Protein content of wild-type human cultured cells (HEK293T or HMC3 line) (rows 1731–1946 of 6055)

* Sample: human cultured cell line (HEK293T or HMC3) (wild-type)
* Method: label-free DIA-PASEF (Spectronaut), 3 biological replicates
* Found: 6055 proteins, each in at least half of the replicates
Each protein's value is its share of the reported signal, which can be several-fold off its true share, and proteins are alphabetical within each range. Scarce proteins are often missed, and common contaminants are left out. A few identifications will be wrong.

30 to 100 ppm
* ACOT1 Acyl-coenzyme A thioesterase 1
* ACOT13 Acyl-coenzyme A thioesterase 13
* ADK Adenosine kinase
* ADPGK ADP-dependent glucokinase
* AFDN Afadin, adherens junction formation factor
* AHCYL1 S-adenosylhomocysteine hydrolase-like protein 1
* ALCAM CD166 antigen
* AQR RNA helicase aquarius
* ARHGAP1 Rho GTPase-activating protein 1
* ARL2 ADP-ribosylation factor-like protein 2
* ARL6IP4 ADP-ribosylation factor-like protein 6-interacting protein 4
* ARMC1 Armadillo repeat-containing protein 1
* ARMT1 Damage-control phosphatase ARMT1
* ATG4B Cysteine protease ATG4B
* ATP6V1F V-type proton ATPase subunit F
* AUP1 Lipid droplet-regulating VLDL assembly factor AUP1
* BAG3 BAG family molecular chaperone regulator 3
* BLM RecQ-like DNA helicase BLM
* BROX BRO1 domain-containing protein BROX
* BUD31 Protein BUD31 homolog
* CFAP298 Cilia- and flagella-associated protein 298
* CLCC1 Chloride channel CLIC-like protein 1
* CLPP ATP-dependent Clp protease proteolytic subunit, mitochondrial
* CMSS1 Protein CMSS1
* COLGALT1 Procollagen galactosyltransferase 1
* COPS5 COP9 signalosome complex subunit 5
* COPS7A COP9 signalosome complex subunit 7a
* COPS7B COP9 signalosome complex subunit 7b
* CPSF1 Cleavage and polyadenylation specificity factor subunit 1
* CPSF4 Cleavage and polyadenylation specificity factor subunit 4
* CRYZ Quinone oxidoreductase
* CSTF1 Cleavage stimulation factor subunit 1
* CTBP1 C-terminal-binding protein 1
* CTSA Lysosomal protective protein
* CUL3 Cullin-3
* CYB5A Cytochrome b5
* CZIB CXXC motif containing zinc binding protein
* DDAH1 N(G),N(G)-dimethylarginine dimethylaminohydrolase 1
* DDX39A ATP-dependent RNA helicase DDX39A
* DDX41 Probable ATP-dependent RNA helicase DDX41
* DDX54 ATP-dependent RNA helicase DDX54
* DHX37 Probable ATP-dependent RNA helicase DHX37
* DNAJA3 DnaJ homolog subfamily A member 3, mitochondrial
* DNTTIP2 Deoxynucleotidyltransferase terminal-interacting protein 2
* DOHH Deoxyhypusine hydroxylase
* DPP9 Dipeptidyl peptidase 9
* DSP Desmoplakin
* DYNC1LI2 Cytoplasmic dynein 1 light intermediate chain 2
* EBP 3-beta-hydroxysteroid-Delta(8),Delta(7)-isomerase
* EFHD2 EF-hand domain-containing protein D2
* EIF4EBP1 Eukaryotic translation initiation factor 4E-binding protein 1
* EMC4 ER membrane protein complex subunit 4
* ENY2 Transcription and mRNA export factor ENY2
* ERP44 Endoplasmic reticulum resident protein 44
* FANCD2 Fanconi anemia group D2 protein
* FAR1 Fatty acyl-CoA reductase 1
* FERMT2 Fermitin family homolog 2
* FLNC Filamin-C
* FNTA Protein farnesyltransferase/geranylgeranyltransferase type-1 subunit alpha
* FXR1 RNA-binding protein FXR1
* GATAD2A Transcriptional repressor p66-alpha
* GEMIN2 Gem-associated protein 2
* GINS3 DNA replication complex GINS protein PSF3
* GINS4 DNA replication complex GINS protein SLD5
* GLMN Glomulin
* GLYR1 Cytokine-like nuclear factor N-PAC
* GNB1L Guanine nucleotide-binding protein subunit beta-like protein 1
* GON7 EKC/KEOPS complex subunit GON7
* GPHN Gephyrin
* GPKOW G-patch domain and KOW motifs-containing protein
* GPN1 GPN-loop GTPase 1
* GRIPAP1 GRIP1-associated protein 1
* GSK3B Glycogen synthase kinase-3 beta
* GTF2F1 General transcription factor IIF subunit 1
* GTF3C1 General transcription factor 3C polypeptide 1
* GTF3C4 General transcription factor 3C polypeptide 4
* HAUS6 HAUS augmin-like complex subunit 6
* hCG_2002731 Protein pelota homolog
* HEBP2 Heme-binding protein 2
* HGH1 Protein HGH1 homolog
* HMGN5 High mobility group nucleosome-binding domain-containing protein 5
* HSD17B12 Very-long-chain 3-oxoacyl-CoA reductase
* HSDL2 Hydroxysteroid dehydrogenase-like protein 2
* HTATIP2 Protein HTATIP2
* IDH3G Isocitrate dehydrogenase [NAD] subunit gamma, mitochondrial
* IQGAP2 IQ motif containing GTPase activating protein 2, isoform CRA_b
* ITGB1 Integrin beta-1
* KPNA4 Importin subunit alpha-3
* KTN1 Kinectin
* LARP4B La-related protein 4B
* LIMA1 LIM domain and actin-binding protein 1
* LSM14B Protein LSM14 homolog B
* LSS Lanosterol synthase
* LZTFL1 Leucine zipper transcription factor-like protein 1
* MAPK14 Mitogen-activated protein kinase 14
* MCCC2 Methylcrotonoyl-CoA carboxylase beta chain, mitochondrial
* MCMBP Mini-chromosome maintenance complex-binding protein
* MDN1 Midasin
* MMS19 MMS19 nucleotide excision repair protein homolog
* MPG DNA-3-methyladenine glycosylase
* MRE11 Double-strand break repair protein MRE11
* MRPL24 Large ribosomal subunit protein uL24m
* MRPL37 Large ribosomal subunit protein mL37
* MRPL49 Large ribosomal subunit protein mL49
* MRPL9 Large ribosomal subunit protein bL9m
* MRPS2 Small ribosomal subunit protein uS2m
* MSI2 RNA-binding protein Musashi homolog 2
* MTR Methionine synthase
* MTX1 Metaxin-1
* NAF1 H/ACA ribonucleoprotein complex non-core subunit NAF1
* NCBP2 Nuclear cap-binding protein subunit 2
* NCDN Neurochondrin
* NCKAP1 Nck-associated protein 1
* NCOA5 Nuclear receptor coactivator 5
* NDUFA2 NADH dehydrogenase [ubiquinone] 1 alpha subcomplex subunit 2
* NDUFAF2 NADH dehydrogenase [ubiquinone] 1 alpha subcomplex assembly factor 2
* NDUFB3 NADH dehydrogenase [ubiquinone] 1 beta subcomplex subunit 3
* NDUFB4 NADH dehydrogenase [ubiquinone] 1 beta subcomplex subunit 4
* NDUFB9 NADH dehydrogenase [ubiquinone] 1 beta subcomplex subunit 9
* NEFL Neurofilament light polypeptide
* NELFA Negative elongation factor A
* NF1 Neurofibromin
* NKAP NF-kappa-B-activating protein
* NUP210 Nuclear pore membrane glycoprotein 210
* NUP50 Nuclear pore complex protein Nup50
* NUP88 Nucleoporin 88
* OXSR1 Serine/threonine-protein kinase OSR1
* PAPOLA Poly(A) polymerase alpha
* PBK Lymphokine-activated killer T-cell-originated protein kinase
* PCID2 PCI domain-containing protein 2
* PFDN4 Prefoldin subunit 4
* PFKM ATP-dependent 6-phosphofructokinase, muscle type
* PHAX Phosphorylated adapter RNA export protein
* PHPT1 14 kDa phosphohistidine phosphatase
* PLAA Phospholipase A-2-activating protein
* PLOD3 Multifunctional procollagen lysine hydroxylase and glycosyltransferase LH3
* POLA2 DNA polymerase alpha subunit B
* POLDIP2 Polymerase delta-interacting protein 2
* POLDIP3 Polymerase delta-interacting protein 3
* POLR1A DNA-directed RNA polymerase I subunit RPA1
* POLR1B DNA-directed RNA polymerase I subunit RPA2
* POLR2D DNA-directed RNA polymerase II subunit RPB4
* POLR3A DNA-directed RNA polymerase III subunit RPC1
* PPIF Peptidyl-prolyl cis-trans isomerase F, mitochondrial
* PPP1R8 Nuclear inhibitor of protein phosphatase 1
* PPP6R3 Serine/threonine-protein phosphatase 6 regulatory subunit 3
* PRIM2 DNA primase large subunit
* PRR3 Proline-rich protein 3
* PRRC2A Protein PRRC2A
* PUS1 Pseudouridylate synthase 1 homolog
* PYCR2 Pyrroline-5-carboxylate reductase 2
* QTRT1 Queuine tRNA-ribosyltransferase catalytic subunit 1
* RAB1B Ras-related protein Rab-1B
* RAB4A Ras-related protein Rab-4A
* RABGGTB Geranylgeranyl transferase type-2 subunit beta
* RAE1 mRNA export factor RAE1
* RBBP5 Retinoblastoma-binding protein 5
* RBM17 Splicing factor 45
* RBMS1 RNA-binding motif, single-stranded-interacting protein 1
* RCL1 RNA 3'-terminal phosphate cyclase-like protein
* RIC8A Chaperone Ric-8A
* RIF1 Telomere-associated protein RIF1
* RNF40 E3 ubiquitin-protein ligase BRE1B
* RSU1 Ras suppressor protein 1
* RTF1 RNA polymerase-associated protein RTF1 homolog
* SAFB2 Scaffold attachment factor B2
* SAP30BP SAP30-binding protein
* SAR1B Small COPII coat GTPase SAR1B
* SCPEP1 Retinoid-inducible serine carboxypeptidase
* SCRN1 Secernin-1
* SDCBP Syntenin-1
* SEC23B Protein transport protein Sec23B
* SEC23IP SEC23-interacting protein
* SF3A2 Splicing factor 3A subunit 2
* SF3B5 Splicing factor 3B subunit 5
* SH3GLB1 Endophilin-B1
* SKIC8 Superkiller complex protein 8
* SLC25A24 Mitochondrial adenyl nucleotide antiporter SLC25A24
* SLC7A5 Large neutral amino acids transporter small subunit 1
* SMAP2 Stromal membrane-associated protein 2
* SMARCA1 SWI/SNF-related matrix-associated actin-dependent regulator of chromatin subfamily A member 1
* SMARCA4 SWI/SNF-related matrix-associated actin-dependent regulator of chromatin subfamily A member 4
* SMN1 Survival motor neuron protein
* SMNDC1 Survival of motor neuron-related-splicing factor 30
* SMS Spermine synthase
* SNAPIN SNARE-associated protein Snapin
* SPAG7 Sperm-associated antigen 7
* SPCS1 Signal peptidase complex subunit 1
* SUMF2 Inactive C-alpha-formylglycine-generating enzyme 2
* SYMPK Symplekin
* TBC1D15 TBC1 domain family member 15
* TBCD Tubulin-specific chaperone D
* TBRG4 FAST kinase domain-containing protein 4
* TEX2 Testis-expressed protein 2
* TEX264 Testis-expressed protein 264
* TFCP2 Alpha-globin transcription factor CP2
* TLN2 Talin-2
* TM9SF3 Transmembrane 9 superfamily member 3
* TMCO1 Calcium load-activated calcium channel
* TOMM40 Mitochondrial import receptor subunit TOM40 homolog
* TRMT1L tRNA (guanine(27)-N(2))-dimethyltransferase
* TSPYL1 Testis-specific Y-encoded-like protein 1
* TTC1 Tetratricopeptide repeat protein 1
* TTC5 Tetratricopeptide repeat protein 5
* TUBGCP2 Gamma-tubulin complex component 2
* UAP1 UDP-N-acetylhexosamine pyrophosphorylase
* UBE2A Ubiquitin-conjugating enzyme E2 A
* UFD1 Ubiquitin recognition factor in ER-associated degradation protein 1
* UPF3B Regulator of nonsense transcripts 3B
* UTP4 U3 small nucleolar RNA-associated protein 4 homolog
* WNK1 Serine/threonine-protein kinase WNK1
* YME1L1 ATP-dependent zinc metalloprotease YME1L1
* ZC3H11A Zinc finger CCCH domain-containing protein 11A
* ZFR Zinc finger RNA-binding protein
* ZNF638 Zinc finger protein 638
* ZPR1 Zinc finger protein ZPR1